Title: Drosophila melanogaster mxt Eukaryotic translation initiation factor 4E-binding protein Mextli [Q9VR35]

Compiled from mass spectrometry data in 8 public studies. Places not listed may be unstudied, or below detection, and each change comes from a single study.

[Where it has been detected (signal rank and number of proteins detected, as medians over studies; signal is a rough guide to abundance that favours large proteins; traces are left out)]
prepupa [rank 1800 of 6900 (1 study)]
larva [rank 1900 of 5100 (2 studies, 1400 to 2400)]
whole body [rank 2500 of 4900 (2 studies, 2100 to 2900)]
testis [rank 2700 of 5700 (1 study)]
head [rank 3100 of 5800 (2 studies, 3000 to 3200)]

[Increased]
P. entomophila infection (6 h) vs uninfected [dissected guts of adult male Drosophila melanogaster]: 1.7x (n=5)
P. entomophila infection (16 h) vs uninfected [dissected guts of adult male Drosophila melanogaster]: 2.1x (n=5)
salm knockdown vs wild type [indirect flight muscles of adult Drosophila melanogaster]: 3.3x (n=2)

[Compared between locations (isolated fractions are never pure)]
jump muscle vs flight muscle [Drosophila melanogaster]: 2.2x higher (n=2)